Title: Cofilin 1 (CFL1), Felis catus

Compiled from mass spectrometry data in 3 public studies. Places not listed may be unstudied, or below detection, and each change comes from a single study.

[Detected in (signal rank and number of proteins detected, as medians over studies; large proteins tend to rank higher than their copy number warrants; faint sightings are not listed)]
* oocytes	#150 of 3200 (1 study)
* connective tissue	#380 of 1800 (1 study)
* blood serum	#370 of 1600 (1 study)
* adipose tissue	#240 of 350 (1 study)
* skeletal muscle	#730 of 2100 (1 study)